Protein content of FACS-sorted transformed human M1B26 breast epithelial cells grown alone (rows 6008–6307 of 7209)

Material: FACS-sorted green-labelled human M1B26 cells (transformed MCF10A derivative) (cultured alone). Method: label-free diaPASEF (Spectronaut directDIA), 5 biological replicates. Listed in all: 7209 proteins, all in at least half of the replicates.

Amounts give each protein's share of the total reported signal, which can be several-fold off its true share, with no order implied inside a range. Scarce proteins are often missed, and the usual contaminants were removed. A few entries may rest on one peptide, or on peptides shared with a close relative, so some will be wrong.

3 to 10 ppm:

| Symbol | Protein id | Description |
| --- | --- | --- |
| AAMDC | Q9H7C9 | Mth938 domain-containing protein |
| ABRAXAS1 | Q6UWZ7 | BRCA1-A complex subunit Abraxas 1 |
| ADARB1 | P78563 | Double-stranded RNA-specific editase 1 |
| ADGRG6 | Q86SQ4 | Adhesion G-protein coupled receptor G6 |
| ADIRF | Q15847 | Adipogenesis regulatory factor |
| AKAP11 | Q9UKA4 | A-kinase anchor protein 11 |
| ALKBH3 | Q96Q83 | Alpha-ketoglutarate-dependent dioxygenase alkB homolog 3 |
| ANAPC2 | Q9UJX6 | Anaphase-promoting complex subunit 2 |
| ANTXR2 | P58335 | Anthrax toxin receptor 2 |
| ASAP2 | O43150 | Arf-GAP with SH3 domain, ANK repeat and PH domain-containing protein 2 |
| ATAD3B | Q5T9A4 | ATPase family AAA domain-containing protein 3B |
| ATG2B | Q96BY7 | Autophagy-related protein 2 homolog B |
| ATL1 | Q8WXF7 | Atlastin-1 |
| ATP11B | Q9Y2G3 | Phospholipid-transporting ATPase IF |
| ATR | Q13535 | Serine/threonine-protein kinase ATR |
| ATRN | O75882 | Attractin |
| AXIN1 | O15169 | Axin-1 |
| B3GALNT2 | Q8NCR0 | UDP-GalNAc:beta-1,3-N-acetylgalactosaminyltransferase 2 |
| B3GALT6 | Q96L58 | Beta-1,3-galactosyltransferase 6 |
| BOLA1 | Q9Y3E2 | BolA-like protein 1 |
| BOLA3 | Q53S33 | BolA-like protein 3 |
| BTD | P43251 | Biotinidase |
| BTN3A3 | O00478 | Butyrophilin subfamily 3 member A3 |
| C11orf54 | Q9H0W9 | Ester hydrolase C11orf54 |
| C19orf47 | Q8N9M1 | Uncharacterized protein C19orf47 |
| C1orf50 | Q9BV19 | Uncharacterized protein C1orf50 |
| C5orf24 | Q7Z6I8 | UPF0461 protein C5orf24 |
| CALCOCO2 | Q13137 | Calcium-binding and coiled-coil domain-containing protein 2 |
| CAMKMT | Q7Z624 | Calmodulin-lysine N-methyltransferase |
| CAMSAP1 | Q5T5Y3 | Calmodulin-regulated spectrin-associated protein 1 |
| CAPN15 | O75808 | Calpain-15 |
| CASKIN2 | Q8WXE0 | Caskin-2 |
| CCDC28A | Q8IWP9 | Coiled-coil domain-containing protein 28A |
| CCNYL1 | Q8N7R7 | Cyclin-Y-like protein 1 |
| CDAN1 | Q8IWY9 | Codanin-1 |
| CDCA5 | Q96FF9 | Sororin |
| CDK4 | P11802 | Cyclin-dependent kinase 4 |
| CELSR2 | Q9HCU4 | Cadherin EGF LAG seven-pass G-type receptor 2 |
| CEP85 | Q6P2H3 | Centrosomal protein of 85 kDa |
| CIC | Q96RK0 | Protein capicua homolog |
| CLEC2B | Q92478 | C-type lectin domain family 2 member B |
| CMIP | Q8IY22 | C-Maf-inducing protein |
| CNNM3 | Q8NE01 | Metal transporter CNNM3 |
| COL4A1 | P02462 | Collagen alpha-1(IV) chain |
| COPE | O14579 | Coatomer subunit epsilon |
| COX18 | Q8N8Q8 | Cytochrome c oxidase assembly protein COX18, mitochondrial |
| CRELD1 | Q96HD1 | Protein disulfide isomerase CRELD1 |
| CRYL1 | Q9Y2S2 | Lambda-crystallin homolog |
| CTBS | Q01459 | Di-N-acetylchitobiase |
| CTC1 | Q2NKJ3 | CST complex subunit CTC1 |
| CTNNA2 | P26232 | Catenin alpha-2 |
| CUL7 | Q14999 | Cullin-7 |
| CWC25 | Q9NXE8 | Pre-mRNA-splicing factor CWC25 homolog |
| DCAF11 | Q8TEB1 | DDB1- and CUL4-associated factor 11 |
| DDHD1 | Q8NEL9 | Phospholipase DDHD1 |
| DGAT1 | O75907 | Diacylglycerol O-acyltransferase 1 |
| DHRS3 | O75911 | Short-chain dehydrogenase/reductase 3 |
| DHX34 | Q14147 | Probable ATP-dependent RNA helicase DHX34 |
| DIPK2A | Q8NDZ4 | Divergent protein kinase domain 2A |
| DMXL2 | Q8TDJ6 | DmX-like protein 2 |
| DNAJC12 | Q9UKB3 | DnaJ homolog subfamily C member 12 |
| DNTTIP1 | Q9H147 | Deoxynucleotidyltransferase terminal-interacting protein 1 |
| DOP1B | Q9Y3R5 | Protein DOP1B |
| DPM3 | Q9P2X0 | Dolichol-phosphate mannosyltransferase subunit 3 |
| DSN1 | Q9H410 | Kinetochore-associated protein DSN1 homolog |
| DTX3L | Q8TDB6 | E3 ubiquitin-protein ligase DTX3L |
| DUSP11 | O75319 | RNA/RNP complex-1-interacting phosphatase |
| DYSF | O75923 | Dysferlin |
| EDRF1 | Q3B7T1 | Erythroid differentiation-related factor 1 |
| EGR1 | P18146 | Early growth response protein 1 |
| EPB41L1 | Q9H4G0 | Band 4.1-like protein 1 |
| ERLEC1 | Q96DZ1 | Endoplasmic reticulum lectin 1 |
| EVI2B | P34910 | Protein EVI2B |
| EXTL3 | O43909 | Exostosin-like 3 |
| FAIM | Q9NVQ4 | Fas apoptotic inhibitory molecule 1 |
| FAM120B | Q96EK7 | Constitutive coactivator of peroxisome proliferator-activated receptor gamma |
| FAM234A | Q9H0X4 | Protein FAM234A |
| FAM234B | A2RU67 | Protein FAM234B |
| FARP2 | O94887 | FERM, ARHGEF and pleckstrin domain-containing protein 2 |
| FBRS | Q9HAH7 | Probable fibrosin-1 |
| FGD1 | P98174 | FYVE, RhoGEF and PH domain-containing protein 1 |
| FGFR1OP2 | Q9NVK5 | FGFR1 oncogene partner 2 |
| FOXP1 | Q9H334 | Forkhead box protein P1 |
| FURIN | P09958 | Furin |
| GCC2 | Q8IWJ2 | GRIP and coiled-coil domain-containing protein 2 |
| GDE1 | Q9NZC3 | Glycerophosphodiester phosphodiesterase 1 |
| GINS1 | Q14691 | DNA replication complex GINS protein PSF1 |
| GK5 | Q6ZS86 | Glycerol kinase 5 |
| GMEB1 | Q9Y692 | Glucocorticoid modulatory element-binding protein 1 |
| GNG12 | Q9UBI6 | Guanine nucleotide-binding protein G(I)/G(S)/G(O) subunit gamma-12 |
| GPC6 | Q9Y625 | Glypican-6 |
| GRAMD4 | Q6IC98 | GRAM domain-containing protein 4 |
| GREB1L | Q9C091 | GREB1-like protein |
| GSTCD | Q8NEC7 | Glutathione S-transferase C-terminal domain-containing protein |
| HABP4 | Q5JVS0 | Intracellular hyaluronan-binding protein 4 |
| HDAC4 | P56524 | Histone deacetylase 4 |
| HEATR5A | Q86XA9 | HEAT repeat-containing protein 5A |
| HELZ2 | Q9BYK8 | 3'-5' exoribonuclease HELZ2 |
| HMGXB4 | Q9UGU5 | HMG domain-containing protein 4 |
| ICE2 | Q659A1 | Little elongation complex subunit 2 |
| IDUA | P35475 | Alpha-L-iduronidase |
| IFT172 | Q9UG01 | Intraflagellar transport protein 172 homolog |
| INPP4B | O15327 | Inositol polyphosphate 4-phosphatase type II |
| IPO8 | O15397 | Importin-8 |
| IQGAP3 | Q86VI3 | Ras GTPase-activating-like protein IQGAP3 |
| IQSEC2 | Q5JU85 | IQ motif and SEC7 domain-containing protein 2 |
| IRAK1 | P51617 | Interleukin-1 receptor-associated kinase 1 |
| IRF2BP1 | Q8IU81 | Interferon regulatory factor 2-binding protein 1 |
| IRX4 | P78413 | Iroquois-class homeodomain protein IRX-4 |
| ITFG1 | Q8TB96 | T-cell immunomodulatory protein |
| ITFG2 | Q969R8 | KICSTOR complex protein ITFG2 |
| ITPKC | Q96DU7 | Inositol-trisphosphate 3-kinase C |
| ITPRIP | Q8IWB1 | Inositol 1,4,5-trisphosphate receptor-interacting protein |
| JPH1 | Q9HDC5 | Junctophilin-1 |
| KAT6B | Q8WYB5 | Histone acetyltransferase KAT6B |
| KATNAL1 | Q9BW62 | Katanin p60 ATPase-containing subunit A-like 1 |
| KCTD1 | Q719H9 | BTB/POZ domain-containing protein KCTD1 |
| KDM4B | O94953 | Lysine-specific demethylase 4B |
| KDM5B | Q9UGL1 | Lysine-specific demethylase 5B |
| KHNYN | O15037 | Protein KHNYN |
| KIAA1143 | Q96AT1 | Uncharacterized protein KIAA1143 |
| KIDINS220 | Q9ULH0 | Kinase D-interacting substrate of 220 kDa |
| KIF13A | Q9H1H9 | Kinesin-like protein KIF13A |
| KIF20A | O95235 | Kinesin-like protein KIF20A |
| KIR2DL5A/KIR2DL5B | Q8N109 | Killer cell immunoglobulin-like receptor 2DL5A |
| KMT2A | Q03164 | Histone-lysine N-methyltransferase 2A |
| L3HYPDH | Q96EM0 | Trans-3-hydroxy-L-proline dehydratase |
| L3MBTL3 | Q96JM7 | Lethal(3)malignant brain tumor-like protein 3 |
| LLGL2 | Q6P1M3 | LLGL scribble cell polarity complex component 2 |
| LRRC20 | Q8TCA0 | Leucine-rich repeat-containing protein 20 |
| MAD2L2 | Q9UI95 | Mitotic spindle assembly checkpoint protein MAD2B |
| MAF1 | Q9H063 | Repressor of RNA polymerase III transcription MAF1 homolog |
| MANEA | Q5SRI9 | Glycoprotein endo-alpha-1,2-mannosidase |
| MAPK12 | P53778 | Mitogen-activated protein kinase 12 |
| MAZ | P56270 | Myc-associated zinc finger protein |
| MED12 | Q93074 | Mediator of RNA polymerase II transcription subunit 12 |
| MED26 | O95402 | Mediator of RNA polymerase II transcription subunit 26 |
| MICAL1 | Q8TDZ2 | [F-actin]-monooxygenase MICAL1 |
| MID1 | O15344 | E3 ubiquitin-protein ligase Midline-1 |
| MLX | Q9UH92 | Max-like protein X |
| MOB3A | Q96BX8 | MOB kinase activator 3A |
| MON1A | Q86VX9 | Vacuolar fusion protein MON1 homolog A |
| MTFMT | Q96DP5 | Methionyl-tRNA formyltransferase, mitochondrial |
| MTFR1 | Q15390 | Mitochondrial fission regulator 1 |
| MTNAP1 | Q9BSJ5 | Mitochondrial nucleoid-associated protein 1 |
| MYADM | Q96S97 | Myeloid-associated differentiation marker |
| N4BP2 | Q86UW6 | NEDD4-binding protein 2 |
| NADK | O95544 | NAD kinase |
| NAF1 | Q96HR8 | H/ACA ribonucleoprotein complex non-core subunit NAF1 |
| NAXD | Q8IW45 | ATP-dependent (S)-NAD(P)H-hydrate dehydratase |
| NCAPG2 | Q86XI2 | Condensin-2 complex subunit G2 |
| NFKBIB | Q15653 | NF-kappa-B inhibitor beta |
| NGLY1 | Q96IV0 | Peptide-N(4)-(N-acetyl-beta-glucosaminyl)asparagine amidase |
| NKAP | Q8N5F7 | NF-kappa-B-activating protein |
| NOS1AP | O75052 | Carboxyl-terminal PDZ ligand of neuronal nitric oxide synthase protein |
| NR1H2 | P55055 | Oxysterols receptor LXR-beta |
| NR2C2AP | Q86WQ0 | Nuclear receptor 2C2-associated protein |
| NR2F1/NR2F2 | P10589 | COUP transcription factor 1 |
| NUDT6 | P53370 | Nucleoside diphosphate-linked moiety X motif 6 |
| OFD1 | O75665 | Centriole and centriolar satellite protein OFD1 |
| OXNAD1 | Q96HP4 | Oxidoreductase NAD-binding domain-containing protein 1 |
| PAPOLG | Q9BWT3 | Poly(A) polymerase gamma |
| PARP2 | Q9UGN5 | Poly [ADP-ribose] polymerase 2 |
| PARP9 | Q8IXQ6 | Protein mono-ADP-ribosyltransferase PARP9 |
| PBX2 | P40425 | Pre-B-cell leukemia transcription factor 2 |
| PCF11 | O94913 | Pre-mRNA cleavage complex 2 protein Pcf11 |
| PCIF1 | Q9H4Z3 | mRNA (2'-O-methyladenosine-N(6)-)-methyltransferase |
| PDCD7 | Q8N8D1 | Programmed cell death protein 7 |
| PDP2 | Q9P2J9 | [Pyruvate dehydrogenase [acetyl-transferring]]-phosphatase 2, mitochondrial |
| PHF10 | Q8WUB8 | PHD finger protein 10 |
| PIAS4 | Q8N2W9 | E3 SUMO-protein ligase PIAS4 |
| PICK1 | Q9NRD5 | PRKCA-binding protein |
| PIGB | Q92521 | GPI alpha-1,2-mannosyltransferase 3 |
| PINX1 | Q96BK5 | PIN2/TERF1-interacting telomerase inhibitor 1 |
| PITPNM1 | O00562 | Membrane-associated phosphatidylinositol transfer protein 1 |
| PLAT | P00750 | Tissue-type plasminogen activator |
| PLCD3 | Q8N3E9 | 1-phosphatidylinositol 4,5-bisphosphate phosphodiesterase delta-3 |
| PLEKHA3 | Q9HB20 | Pleckstrin homology domain-containing family A member 3 |
| PLXDC2 | Q6UX71 | Plexin domain-containing protein 2 |
| PODN | Q7Z5L7 | Podocan |
| POLE | Q07864 | DNA polymerase epsilon catalytic subunit A |
| POMGNT1 | Q8WZA1 | Protein O-linked-mannose beta-1,2-N-acetylglucosaminyltransferase 1 |
| POP7 | O75817 | Ribonuclease P protein subunit p20 |
| PPP1R16A | Q96I34 | Protein phosphatase 1 regulatory subunit 16A |
| PRAG1 | Q86YV5 | Inactive tyrosine-protein kinase PRAG1 |
| PRDM15 | P57071 | PR domain zinc finger protein 15 |
| PRKACB | P22694 | cAMP-dependent protein kinase catalytic subunit beta |
| PRKAR1B | P31321 | cAMP-dependent protein kinase type I-beta regulatory subunit |
| PRMT6 | Q96LA8 | Protein arginine N-methyltransferase 6 |
| PRMT7 | Q9NVM4 | Protein arginine N-methyltransferase 7 |
| PSEN2 | P49810 | Presenilin-2 |
| PSMG4 | Q5JS54 | Proteasome assembly chaperone 4 |
| PTPRK | Q15262 | Receptor-type tyrosine-protein phosphatase kappa |
| PUS3 | Q9BZE2 | tRNA pseudouridine(38/39) synthase |
| RAD51C | O43502 | DNA repair protein RAD51 homolog 3 |
| RAD54L2 | Q9Y4B4 | Helicase ARIP4 |
| RALGPS2 | Q86X27 | Ras-specific guanine nucleotide-releasing factor RalGPS2 |
| RBL2 | Q08999 | Retinoblastoma-like protein 2 |
| RBSN | Q9H1K0 | Rabenosyn-5 |
| RC3H2 | Q9HBD1 | Roquin-2 |
| RECQL5 | O94762 | ATP-dependent DNA helicase Q5 |
| RGP1 | Q92546 | RAB6A-GEF complex partner protein 2 |
| RIC8B | Q9NVN3 | Chaperone Ric-8B |
| RMI2 | Q96E14 | RecQ-mediated genome instability protein 2 |
| RNASEL | Q05823 | 2-5A-dependent ribonuclease |
| RNF139 | Q8WU17 | E3 ubiquitin-protein ligase RNF139 |
| RNF169 | Q8NCN4 | E3 ubiquitin-protein ligase RNF169 |
| RNF5 | Q99942 | E3 ubiquitin-protein ligase RNF5 |
| RPP40 | O75818 | Ribonuclease P protein subunit p40 |
| RSPRY1 | Q96DX4 | RING finger and SPRY domain-containing protein 1 |
| RUSC1 | Q9BVN2 | AP-4 complex accessory subunit RUSC1 |
| SAPCD2 | Q86UD0 | Suppressor APC domain-containing protein 2 |
| SKA3 | Q8IX90 | Spindle and kinetochore-associated protein 3 |
| SLC1A3 | P43003 | Excitatory amino acid transporter 1 |
| SLC25A29 | Q8N8R3 | Mitochondrial basic amino acids transporter |
| SLC25A44 | Q96H78 | Solute carrier family 25 member 44 |
| SLC27A6 | Q9Y2P4 | Long-chain fatty acid transport protein 6 |
| SLC35A3 | Q9Y2D2 | UDP-N-acetylglucosamine transporter |
| SLC38A10 | Q9HBR0 | Solute carrier family 38 member 10 |
| SLC46A1 | Q96NT5 | Proton-coupled folate transporter |
| SMG5 | Q9UPR3 | Nonsense-mediated mRNA decay factor SMG5 |
| SMOC1 | Q9H4F8 | SPARC-related modular calcium-binding protein 1 |
| SNUPN | O95149 | Snurportin-1 |
| SNX14 | Q9Y5W7 | Sorting nexin-14 |
| SNX30 | Q5VWJ9 | Sorting nexin-30 |
| SNX33 | Q8WV41 | Sorting nexin-33 |
| SPATS2 | Q86XZ4 | Spermatogenesis-associated serine-rich protein 2 |
| SPC24 | Q8NBT2 | Kinetochore protein Spc24 |
| SPECC1 | Q5M775 | Cytospin-B |
| SPG11 | Q96JI7 | Spatacsin |
| SPTLC3 | Q9NUV7 | Serine palmitoyltransferase 3 |
| ST3GAL4 | Q11206 | CMP-N-acetylneuraminate-beta-galactosamide-alpha-2,3-sialyltransferase 4 |
| STARD13 | Q9Y3M8 | StAR-related lipid transfer protein 13 |
| STAT2 | P52630 | Signal transducer and activator of transcription 2 |
| SYNJ1 | O43426 | Synaptojanin-1 |
| TACSTD2 | P09758 | Tumor-associated calcium signal transducer 2 |
| TAF9B | Q9HBM6 | Transcription initiation factor TFIID subunit 9B |
| TAFAZZIN | Q16635 | Tafazzin |
| TBC1D8B | Q0IIM8 | TBC1 domain family member 8B |
| TBCEL | Q5QJ74 | Tubulin-specific chaperone cofactor E-like protein |
| TBCK | Q8TEA7 | TBC domain-containing protein kinase-like protein |
| TCEAL5/TCEAL6/TCEAL3 | Q5H9L2 | Transcription elongation factor A protein-like 5 |
| TCF7 | P36402 | Transcription factor 7 |
| TDRD3 | Q9H7E2 | Tudor domain-containing protein 3 |
| TDRKH | Q9Y2W6 | Tudor and KH domain-containing protein |
| TFPI | P10646 | Tissue factor pathway inhibitor |
| TFPT | P0C1Z6 | TCF3 fusion partner |
| TGFB1 | P01137 | Transforming growth factor beta-1 proprotein |
| TGFBRAP1 | Q8WUH2 | Transforming growth factor-beta receptor-associated protein 1 |
| TGOLN2 | O43493 | Trans-Golgi network integral membrane protein 2 |
| THAP12 | O43422 | 52 kDa repressor of the inhibitor of the protein kinase |
| THUMPD2 | Q9BTF0 | U6 snRNA (guanine-N(2))-methyltransferase THUMPD2 |
| TM7SF2 | O76062 | Delta(14)-sterol reductase TM7SF2 |
| TMEM120B | A0PK00 | Transmembrane protein 120B |
| TMEM39B | Q9GZU3 | Transmembrane protein 39B |
| TMEM51 | Q9NW97 | Transmembrane protein 51 |
| TNFSF9 | P41273 | Tumor necrosis factor ligand superfamily member 9 |
| TPCN1 | Q9ULQ1 | Two pore channel protein 1 |
| TPK1 | Q9H3S4 | Thiamine pyrophosphokinase 1 |
| TRAF5 | O00463 | TNF receptor-associated factor 5 |
| TRERF1 | Q96PN7 | Transcriptional-regulating factor 1 |
| TRIM5 | Q9C035 | Tripartite motif-containing protein 5 |
| TRMT10A | Q8TBZ6 | tRNA methyltransferase 10 homolog A |
| TRNAU1AP | Q9NX07 | tRNA selenocysteine 1-associated protein 1 |
| TTC21B | Q7Z4L5 | Tetratricopeptide repeat protein 21B |
| TTC38 | Q5R3I4 | Tetratricopeptide repeat protein 38 |
| TTC7B | Q86TV6 | Tetratricopeptide repeat protein 7B |
| TTL | Q8NG68 | Tubulin--tyrosine ligase |
| TUBGCP5 | Q96RT8 | Gamma-tubulin complex component 5 |
| TXNIP | Q9H3M7 | Thioredoxin-interacting protein |
| UBAP1 | Q9NZ09 | Ubiquitin-associated protein 1 |
| UBE2B | P63146 | Ubiquitin-conjugating enzyme E2 B |
| UBE2L6 | O14933 | Ubiquitin/ISG15-conjugating enzyme E2 L6 |
| UBP1 | Q9NZI7 | Upstream-binding protein 1 |
| USP32 | Q8NFA0 | Ubiquitin carboxyl-terminal hydrolase 32 |
| USP40 | Q9NVE5 | Ubiquitin carboxyl-terminal hydrolase 40 |
| USP43 | Q70EL4 | Ubiquitin carboxyl-terminal hydrolase 43 |
| VEZF1 | Q14119 | Vascular endothelial zinc finger 1 |
| VPS13D | Q5THJ4 | Intermembrane lipid transfer protein VPS13D |
| VWA5A | O00534 | von Willebrand factor A domain-containing protein 5A |
| WASF3 | Q9UPY6 | Actin-binding protein WASF3 |
| WDCP | Q9H6R7 | WD repeat and coiled-coil-containing protein |
| WDR24 | Q96S15 | GATOR2 complex protein WDR24 |
| WDR76 | Q9H967 | WD repeat-containing protein 76 |
| WWOX | Q9NZC7 | WW domain-containing oxidoreductase |
| XYLB | O75191 | Xylulose kinase |
| ZBTB21 | Q9ULJ3 | Zinc finger and BTB domain-containing protein 21 |
| ZBTB47/ZNF652 | Q9UFB7 | Zinc finger and BTB domain-containing protein 47 |
| ZCCHC7 | Q8N3Z6 | Zinc finger CCHC domain-containing protein 7 |
| ZCCHC9 | Q8N567 | Zinc finger CCHC domain-containing protein 9 |
| ZFAND6 | Q6FIF0 | AN1-type zinc finger protein 6 |
| ZFC3H1 | O60293 | Zinc finger C3H1 domain-containing protein |
| ZFP36L2 | P47974 | mRNA decay activator protein ZFP36L2 |
| ZFYVE26 | Q68DK2 | Zinc finger FYVE domain-containing protein 26 |
| ZHX3 | Q9H4I2 | Zinc fingers and homeoboxes protein 3 |
| ZNF428 | Q96B54 | Zinc finger protein 428 |
| ZNF512B | Q96KM6 | Zinc finger protein 512B |
| ZNF668 | Q96K58 | Zinc finger protein 668 |
| ZNF787 | Q6DD87 | Zinc finger protein 787 |
| ZNRF2 | Q8NHG8 | E3 ubiquitin-protein ligase ZNRF2 |